**Fjoh_0353 (Polysaccharide export protein), Flavobacterium johnsoniae**

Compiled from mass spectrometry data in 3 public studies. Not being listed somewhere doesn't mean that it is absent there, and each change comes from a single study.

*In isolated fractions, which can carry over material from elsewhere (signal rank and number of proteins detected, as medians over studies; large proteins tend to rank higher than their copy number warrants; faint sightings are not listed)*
  cultured cells, membranes; no. 96 of 1700 (2 studies, 71 to 120)
  cultured cells, outer membrane; no. 290 of 1800 (1 study)
  cultured cells, soluble fraction; no. 380 of 2400 (1 study)

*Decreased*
  lolB1 deletion vs wild type, in outer membrane fraction of Flavobacterium johnsoniae UW101 grown in CYE medium: 2.9x (n=5)